Serine/threonine-protein phosphatase 4 catalytic subunit (PPH3), Saccharomyces cerevisiae

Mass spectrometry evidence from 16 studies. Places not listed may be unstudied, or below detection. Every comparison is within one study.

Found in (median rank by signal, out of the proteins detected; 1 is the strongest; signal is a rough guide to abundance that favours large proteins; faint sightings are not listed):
- cultured cells; no. 2200 of 3700 (12 studies, middle half 1800 to 2500)

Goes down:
- wild-type Saccharomyces cerevisiae cells grown in SCD medium; tunicamycin (4 h) vs untreated: 1.8x (n=4)
- Saccharomyces cerevisiae BY4741 cells; 2 h glycerol at 37°C vs glucose, wild type: 1.7x (n=4)
- mitochondria isolated from Saccharomyces cerevisiae YPH499 cells; 37 °C vs 23 °C in wild type: 1.8x (n=4)

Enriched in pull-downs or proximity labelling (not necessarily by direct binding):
- pull-downs with peptide-coupled SulfoLink beads from cytosolic fractions of Saccharomyces cerevisiae grown on glycerol medium; Tom6 wild-type trap-peptide pull-down vs cysteine-blocked control beads: quantified only in Tom6 wt peptide (n=3)
- pull-downs with peptide-coupled SulfoLink beads from cytosolic fractions of Saccharomyces cerevisiae grown on glycerol medium; Tom6 Pfa trap-peptide pull-down vs cysteine-blocked control beads: quantified only in Tom6 Pfa peptide (n=3)